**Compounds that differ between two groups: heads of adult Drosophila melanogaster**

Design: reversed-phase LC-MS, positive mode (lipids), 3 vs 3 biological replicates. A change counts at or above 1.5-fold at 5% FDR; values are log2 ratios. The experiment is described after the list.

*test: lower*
• TG 43:0 — -1.5, 3/3 agree
• TG 41:0 — -1.3, 3/3 agree
• TG 43:1 — -0.9, 3/3 agree
• PE 32:0 — -0.8, 3/3 agree
• TG 45:2 — -0.8, 3/3 agree
• TG 45:1 — -0.8, 3/3 agree
• TG 47:1 — -0.7, 3/3 agree
• TG 43:2 — -0.7, 3/3 agree
• TG 47:2 — -0.7, 3/3 agree
• TG 49:1 — -0.7, 3/3 agree
• TG 49:2 — -0.7, 3/3 agree
• TG 51:1 — -0.6, 3/3 agree

The two groups: glial Ak1 knockdown vs control. Adenylate kinase 1 (Ak1) was knocked down by RNAi in glia, and lipids from whole adult heads were compared with those of control flies. Ak1 interconverts ATP and AMP with two ADP and helps set cellular energy charge and adenosine levels.

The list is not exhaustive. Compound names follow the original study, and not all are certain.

Every change is a decrease, and nearly all involve short or odd-chain triglycerides (TG 41–51), a lipid class typical of insect fat stores. Because the head contains fat body, these changes may reflect energy storage outside the brain.